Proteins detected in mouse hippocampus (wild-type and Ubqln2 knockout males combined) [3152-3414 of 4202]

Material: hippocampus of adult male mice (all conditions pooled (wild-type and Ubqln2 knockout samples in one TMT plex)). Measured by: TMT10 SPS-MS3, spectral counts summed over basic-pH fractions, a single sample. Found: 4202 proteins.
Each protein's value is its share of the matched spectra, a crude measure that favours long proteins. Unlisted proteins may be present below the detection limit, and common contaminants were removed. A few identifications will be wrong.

gene	protein_id	description	share (ppm)
Pitpnc1	Q8K4R4	Cytoplasmic phosphatidylinositol transfer protein 1	77
Abca5	Q8K448	Cholesterol transporter ABCA5	77
Trhde	Q8K093	Thyrotropin-releasing hormone-degrading ectoenzyme	77
Arhgef4	Q7TNR9	Rho guanine nucleotide exchange factor 4	77
Eif2b5	Q8CHW4	Translation initiation factor eIF2B subunit epsilon	77
Plppr3	Q7TPB0	Phospholipid phosphatase-related protein type 3	77
Ahdc1	Q6PAL7	Transcription factor Gibbin	77
Stambpl1	Q76N33	AMSH-like protease	77
Srp14	P16254	Signal recognition particle 14 kDa protein	77
Igbp1	Q61249	Immunoglobulin-binding protein 1	77
Sdf4	Q61112	45 kDa calcium-binding protein	77
Coq8a	Q60936	Atypical kinase COQ8A, mitochondrial	77
Ggt1	Q60928	Glutathione hydrolase 1 proenzyme	77
Dync2i2	Q5U4F6	Cytoplasmic dynein 2 intermediate chain 2	77
Nt5c2	Q3V1L4	Cytosolic purine 5'-nucleotidase	77
Ccdc51	Q3URS9	Mitochondrial potassium channel	77
Cntn3	Q07409	Contactin-3	77
Unc79	Q0KK59	Protein unc-79 homolog	77
Ubl4a	P21126	Ubiquitin-like protein 4A	77
Arhgap45	Q3TBD2	Rho GTPase-activating protein 45	77
Il1rap	Q61730	Interleukin-1 receptor accessory protein	77
Nlrx1	Q3TL44	NLR family member X1	77
Rars2	Q3U186	Probable arginine--tRNA ligase, mitochondrial	77
Cobll1	Q3UMF0	Cordon-bleu protein-like 1	77
Pdlim1	O70400	PDZ and LIM domain protein 1	77
Arhgef40	Q3UPH7	Rho guanine nucleotide exchange factor 40	77
Gpr162	Q3UN16	Probable G-protein coupled receptor 162	77
Tpmt	O55060	Thiopurine S-methyltransferase	77
Ddost	O54734	Dolichyl-diphosphooligosaccharide--protein glycosyltransferase 48 kDa subunit	77
Elp5	Q99L85	Elongator complex protein 5	77
Folh1	O35409	Glutamate carboxypeptidase 2	77
Znf148	Q61624	Zinc finger protein 148	77
Drp2	Q05AA6	Dystrophin-related protein 2	77
Kdm3b	Q6ZPY7	Lysine-specific demethylase 3B	77
Fkbp3	Q62446	Peptidyl-prolyl cis-trans isomerase FKBP3	77
Snrnp40	Q6PE01	U5 small nuclear ribonucleoprotein 40 kDa protein	77
Ano8	Q6PB70	Anoctamin-8	77
Cep135	Q6P5D4	Centrosomal protein of 135 kDa	77
Gpbp1	Q6NXH3	Vasculin	77
Megf10	Q6DIB5	Multiple epidermal growth factor-like domains protein 10	77
Myof	Q69ZN7	Myoferlin	77
Gpalpp1	Q69ZC8	GPALPP motifs-containing protein 1	77
Sanbr	Q68FF0	SANT and BTB domain regulator of class switch recombination	77
Ca4	Q64444	Carbonic anhydrase 4	77
Cavin2	Q63918	Caveolae-associated protein 2	77
Dag1	Q62165	Dystroglycan 1	77
Dtymk	P97930	Thymidylate kinase	77
Ephx2	P34914	Bifunctional epoxide hydrolase 2	77
Uck1	P52623	Uridine-cytidine kinase 1	77
Efnb1	P52795	Ephrin-B1	77
Entpd1	P55772	Ectonucleoside triphosphate diphosphohydrolase 1	77
Nudt2	P56380	Bis(5'-nucleosyl)-tetraphosphatase [asymmetrical]	77
Cirbp	P60824	Cold-inducible RNA-binding protein	77
Sult4a1	P63046	Sulfotransferase 4A1	77
Lig3	P97386	DNA ligase 3	77
Pla2g6	P97819	85/88 kDa calcium-independent phospholipase A2	77
Gsr	P47791	Glutathione reductase, mitochondrial	77
Dbr1	Q923B1	Lariat debranching enzyme	77
Uap1	Q91YN5	UDP-N-acetylhexosamine pyrophosphorylase	77
Trappc5	Q9CQA1	Trafficking protein particle complex subunit 5	77
Mrpl11	Q9CQF0	Large ribosomal subunit protein uL11m	77
Ppm1f	Q8CGA0	Protein phosphatase 1F	77
Acat2	Q8CAY6	Acetyl-CoA acetyltransferase, cytosolic	77
Exog	Q8C163	Nuclease EXOG, mitochondrial	77
Pogz	Q8BZH4	Pogo transposable element with ZNF domain	77
Phka2	Q8BWJ3	Phosphorylase b kinase regulatory subunit alpha, liver isoform	77
Tatdn1	Q6P8M1	Deoxyribonuclease TATDN1	77
Pnkd	Q69ZP3	Probable thioesterase PNKD	77
Fnta	Q61239	Protein farnesyltransferase/geranylgeranyltransferase type-1 subunit alpha	77
Svip	Q3UZP4	Small VCP/p97-interacting protein	77
Pfdn4	Q3UWL8	Prefoldin subunit 4	77
Tamm41	Q3TUH1	Phosphatidate cytidylyltransferase, mitochondrial	77
Cyb5a	P56395	Cytochrome b5	77
Adsl	P54822	Adenylosuccinate lyase	77
Apod	P51910	Apolipoprotein D	77
Mt2	P02798	Metallothionein-2	77
Cope	O89079	Coatomer subunit epsilon	77
Faah	O08914	Fatty-acid amide hydrolase 1	77
Pfdn1	Q9CWM4	Prefoldin subunit 1	77
Atp6v1g1	Q9CR51	V-type proton ATPase subunit G 1	77
Pdk1	Q8BFP9	[Pyruvate dehydrogenase (acetyl-transferring)] kinase isozyme 1, mitochondrial	77
Vamp1	Q62442	Vesicle-associated membrane protein 1	77
Kras	P32883	GTPase KRas	77
Rab4b	Q91ZR1	Ras-related protein Rab-4B	77
Commd8	Q9CZG3	COMM domain-containing protein 8	77
Wipi1	Q8R3E3	WD repeat domain phosphoinositide-interacting protein 1	77
Atpaf1	Q811I0	ATP synthase mitochondrial F1 complex assembly factor 1	77
C1qa	P98086	Complement C1q subcomponent subunit A	77
Nrgn	P60761	Neurogranin	77
Diablo	Q9JIQ3	Diablo IAP-binding mitochondrial protein	77
Ntmt1	Q8R2U4	N-terminal Xaa-Pro-Lys N-methyltransferase 1	77
Hint3	Q9CPS6	Adenosine 5'-monophosphoramidase HINT3	77
Ndufb5	Q9CQH3	NADH dehydrogenase [ubiquinone] 1 beta subcomplex subunit 5, mitochondrial	77
Sh3bgrl3	Q91VW3	SH3 domain-binding glutamic acid-rich-like protein 3	77
Gm6793	B2RXM2	Heterogeneous nuclear ribonucleoprotein A3	77
Get1	Q8K0D7	Guided entry of tail-anchored proteins factor 1	77
Isoc2a	P85094	Isochorismatase domain-containing protein 2A	77
Capza1	P47753	F-actin-capping protein subunit alpha-1	77
Lamtor2	Q9JHS3	Ragulator complex protein LAMTOR2	77
Mecr	Q9DCS3	Enoyl-[acyl-carrier-protein] reductase, mitochondrial	77
Tsr2	Q8C8T8	Pre-rRNA-processing protein TSR2 homolog	77
Myadm	O35682	Myeloid-associated differentiation marker	77
Atp5if1	O35143	ATPase inhibitor, mitochondrial	77
Uqcr10	Q8R1I1	Cytochrome b-c1 complex subunit 9	77
Mrpl12	Q9DB15	Large ribosomal subunit protein bL12m	77
Ggct	Q9D7X8	Gamma-glutamylcyclotransferase	77
Mrrf	Q9D6S7	Ribosome-recycling factor, mitochondrial	77
Scn3b	Q8BHK2	Sodium channel regulatory subunit beta-3	77
Psmd9	Q9CR00	26S proteasome non-ATPase regulatory subunit 9	77
Wdtc1	Q80ZK9	WD and tetratricopeptide repeats protein 1	77
Ndrg1	Q62433	Protein NDRG1	77
Plbd2	Q3TCN2	Putative phospholipase B-like 2	77
Tnfaip8l3	Q3TBL6	Tumor necrosis factor alpha-induced protein 8-like protein 3	77
Rpl14	Q9CR57	Large ribosomal subunit protein eL14	77
Pgam2	O70250	Phosphoglycerate mutase 2	77
Tuba8	Q9JJZ2	Tubulin alpha-8 chain	77
Apip	Q9WVQ5	Methylthioribulose-1-phosphate dehydratase	77
Cetn2	Q9R1K9	Centrin-2	77
Nfu1	Q9QZ23	NFU1 iron-sulfur cluster scaffold homolog, mitochondrial	77
Mlf1	Q9QWV4	Myeloid leukemia factor 1	77
Stx6	Q9JKK1	Syntaxin-6	77
Chchd2	Q9D1L0	Coiled-coil-helix-coiled-coil-helix domain-containing protein 2	77
Prdx2	Q61171	Peroxiredoxin-2	77
Slc1a4	O35874	Neutral amino acid transporter A	77
Mapk8	Q91Y86	Mitogen-activated protein kinase 8	77
Borcs5	Q9D920	BLOC-1-related complex subunit 5	77
Acss2	Q9QXG4	Acetyl-coenzyme A synthetase, cytoplasmic	77
Prelp	Q9JK53	Prolargin	77
Ube2j1	Q9JJZ4	Ubiquitin-conjugating enzyme E2 J1	77
Htra2	Q9JIY5	Serine protease HTRA2, mitochondrial	77
Dpp7	Q9ET22	Dipeptidyl peptidase 2	77
Mkrn2	Q9ERV1	E3 ubiquitin-protein ligase makorin-2	77
Mesd	Q9ERE7	LRP chaperone MESD	77
Tnfrsf21	Q9EPU5	Tumor necrosis factor receptor superfamily member 21	77
Rp2	Q9EPK2	Protein XRP2	77
Telo2	Q9DC40	Telomere length regulation protein TEL2 homolog	77
Pelp1	Q9DBD5	Proline-, glutamic acid- and leucine-rich protein 1	77
Smg9	Q9DB90	Nonsense-mediated mRNA decay factor SMG9	77
Tmem263	Q9DAM7	Transmembrane protein 263	77
Ccdc124	Q9D8X2	Coiled-coil domain-containing protein 124	77
Bcam	Q9R069	Basal cell adhesion molecule	77
Eef1akmt2	Q9D853	EEF1A lysine methyltransferase 2	77
Slc25a27	Q9D6D0	Mitochondrial uncoupling protein 4	77
Sun1	Q9D666	SUN domain-containing protein 1	77
Sec23b	Q9D662	Protein transport protein Sec23B	77
Mrpl53	Q9D1H8	Large ribosomal subunit protein mL53	77
Exosc7	Q9D0M0	Exosome complex exonuclease RRP42	77
Zcchc8	Q9CYA6	Zinc finger CCHC domain-containing protein 8	77
Pin4	Q9CWW6	Peptidyl-prolyl cis-trans isomerase NIMA-interacting 4	77
Mospd2	Q9CWP6	Motile sperm domain-containing protein 2	77
Mtfr1l	Q9CWE0	Mitochondrial fission regulator 1-like	77
Nubpl	Q9CWD8	Iron-sulfur cluster transfer protein NUBPL	77
Rchy1	Q9CR50	RING finger and CHY zinc finger domain-containing protein 1	77
Denr	Q9CQJ6	Density-regulated protein	77
Ddx25	Q9QY15	ATP-dependent RNA helicase DDX25	77
Syt11	Q9R0N3	Synaptotagmin-11	77
Ddx20	Q9JJY4	Probable ATP-dependent RNA helicase DDX20	77
Slu7	Q8BHJ9	Pre-mRNA-splicing factor SLU7	77
Pes1	Q9EQ61	Pescadillo homolog	77
Arhgef25	Q9CWR0	Rho guanine nucleotide exchange factor 25	77
Rps21	Q9CQR2	Small ribosomal subunit protein eS21	77
Mrpl3	Q99N95	Large ribosomal subunit protein uL3m	77
Cdk5rap3	Q99LM2	CDK5 regulatory subunit-associated protein 3	77
Tinagl1	Q99JR5	Tubulointerstitial nephritis antigen-like	77
Ggt7	Q99JP7	Glutathione hydrolase 7	77
Tor1aip1	Q921T2	Torsin-1A-interacting protein 1	77
Rusf1	Q91W34	RUS family member 1	77
Smg8	Q8VE18	Nonsense-mediated mRNA decay factor SMG8	77
Ccdc28a	Q8CEI3	Coiled-coil domain containing 28A	77
Cnst	Q8CBC4	Consortin	77
Sowahc	Q8C0J6	Ankyrin repeat domain-containing protein SOWAHC	77
Timm29	Q8BGX2	Mitochondrial import inner membrane translocase subunit Tim29	77
Fut8	Q9WTS2	Alpha-(1,6)-fucosyltransferase	77
Ubp1	Q811S7	Upstream-binding protein 1	77
Cfap418	Q3UJP5	Cilia- and flagella-associated protein 418	77
Slc2a13	Q3UHK1	Proton myo-inositol cotransporter	77
Slc16a1	P53986	Monocarboxylate transporter 1	77
Frrs1l	B1AXV0	DOMON domain-containing protein FRRS1L	77
Rab27a	Q9ERI2	Ras-related protein Rab-27A	77
Keap1	Q9Z2X8	Kelch-like ECH-associated protein 1	77
D17h6s53e	Q9Z1R4	Uncharacterized protein C6orf47 homolog	77
Kank3	Q9Z1P7	KN motif and ankyrin repeat domain-containing protein 3	77
Arih2	Q9Z1K6	E3 ubiquitin-protein ligase ARIH2	77
Slc7a5	Q9Z127	Large neutral amino acids transporter small subunit 1	77
Ctsz	Q9WUU7	Cathepsin Z	77
Ly6h	Q9WUC3	Lymphocyte antigen 6H	77
Pdyn	O35417	Proenkephalin-B	77
Prpf40b	Q80W14	Pre-mRNA-processing factor 40 homolog B	77
Amacr	O09174	Alpha-methylacyl-CoA racemase	77
Mrpl10	Q3TBW2	Large ribosomal subunit protein uL10m	77
Snx25	Q3ZT31	Sorting nexin-25	77
Elmod1	Q3V1U8	ELMO domain-containing protein 1	77
Garnl3	Q3V0G7	GTPase-activating Rap/Ran-GAP domain-like protein 3	77
Usp48	Q3V0C5	Ubiquitin carboxyl-terminal hydrolase 48	77
Elapor2	Q3UZV7	Endosome/lysosome-associated apoptosis and autophagy regulator family member 2	77
Babam1	Q3UI43	BRISC and BRCA1-A complex member 1	77
Trmt10c	Q3UFY8	tRNA methyltransferase 10 homolog C	77
Gpatch11	Q3UFS4	G patch domain-containing protein 11	77
Vars2	Q3U2A8	Valine--tRNA ligase, mitochondrial	77
Ogfod1	Q3U0K8	Prolyl 3-hydroxylase OGFOD1	77
Fam131b	Q3TY60	Protein FAM131B	77
Zfyve27	Q3TXX3	Protrudin	77
Gtf3c3	Q3TMP1	General transcription factor IIIC, polypeptide 3	77
Cyb5r4	Q3TDX8	Cytochrome b5 reductase 4	77
Akap6	Q2VEB4	A-kinase anchor protein 6	77
Rpl18	P35980	Large ribosomal subunit protein eL18	77
Ids	Q08890	Iduronate 2-sulfatase	77
Chat	Q03059	Choline O-acetyltransferase	77
Xdh	Q00519	Xanthine dehydrogenase/oxidase	77
Lama4	P97927	Laminin subunit alpha-4	77
Lypla1	P97823	Acyl-protein thioesterase 1	77
Pld2	P97813	Phospholipase D2	77
Cpt1a	P97742	Carnitine O-palmitoyltransferase 1, liver isoform	77
Atp1b3	P97370	Sodium/potassium-transporting ATPase subunit beta-3	77
Surf6	P70279	Surfeit locus protein 6	77
Megf8	P60882	Multiple epidermal growth factor-like domains protein 8	77
Klhl8	P59280	Kelch-like protein 8	77
Nadk	P58058	NAD kinase	77
Znrd2	P56873	Protein ZNRD2	77
Upp1	P52624	Uridine phosphorylase 1	77
Arap1	Q4LDD4	Arf-GAP with Rho-GAP domain, ANK repeat and PH domain-containing protein 1	77
Samhd1	Q60710	Deoxynucleoside triphosphate triphosphohydrolase SAMHD1	77
P4ha1	Q60715	Prolyl 4-hydroxylase subunit alpha-1	77
Slc30a1	Q60738	Proton-coupled zinc antiporter SLC30A1	77
Gatd1	Q8BFQ8	Glutamine amidotransferase-like class 1 domain-containing protein 1	77
Mfn1	Q811U4	Mitofusin-1	77
Spag1	Q80ZX8	Sperm-associated antigen 1	77
Snx32	Q80ZJ7	Sorting nexin-32	77
Pde4dip	Q80YT7	Myomegalin	77
Pelo	Q80X73	Protein pelota homolog	77
Vrk1	Q80X41	Serine/threonine-protein kinase VRK1	77
Ntaq1	Q80WB5	Protein N-terminal glutamine amidohydrolase	77
Bpnt2	Q80V26	Golgi-resident adenosine 3',5'-bisphosphate 3'-phosphatase	77
Ripor2	Q80U16	Rho family-interacting cell polarization regulator 2	77
R3hdm2	Q80TM6	R3H domain-containing protein 2	77
Stk38l	Q7TSE6	Serine/threonine-protein kinase 38-like	77
Syt16	Q7TN83	Synaptotagmin-16	77
Igsf3	Q6ZQA6	Immunoglobulin superfamily member 3	77
Snx13	Q6PHS6	Sorting nexin-13	77
Prkab2	Q6PAM0	5'-AMP-activated protein kinase subunit beta-2	77
Pcnp	Q6P8I4	PEST proteolytic signal-containing nuclear protein	77
Ift122	Q6NWV3	Intraflagellar transport protein 122 homolog	77
Pptc7	Q6NVE9	Protein phosphatase PTC7 homolog	77
Cdc5l	Q6A068	Cell division cycle 5-like protein	77
Slain1	Q68FF7	SLAIN motif-containing protein 1	77
Plekhg5	Q66T02	Pleckstrin homology domain-containing family G member 5	77
Commd3	Q63829	COMM domain-containing protein 3	77
Sema4a	Q62178	Semaphorin-4A	77
Ptprr	Q62132	Receptor-type tyrosine-protein phosphatase R	77
Cep131	Q62036	Centrosomal protein of 131 kDa	77
Sntb2	Q61235	Beta-2-syntrophin	77
Eif2d	Q61211	Eukaryotic translation initiation factor 2D	77
Pafah1b3	Q61205	Platelet-activating factor acetylhydrolase IB subunit alpha1	77
Tst	P52196	Thiosulfate sulfurtransferase	77
Dcn	P28654	Decorin	77
Coa6	Q8BGD8	Cytochrome c oxidase assembly factor 6 homolog	77
Comtd1	Q8BIG7	Catechol O-methyltransferase domain-containing protein 1	77
Ppp3cc	P48455	Serine/threonine-protein phosphatase 2B catalytic subunit gamma isoform	77
Srsf4	Q8VE97	Serine/arginine-rich splicing factor 4	77
Ptbp1	P17225	Polypyrimidine tract-binding protein 1	77
Ctps2	P70303	CTP synthase 2	77
Fam98a	Q3TJZ6	Protein FAM98A	77
Foxk2	Q3UCQ1	Forkhead box protein K2	77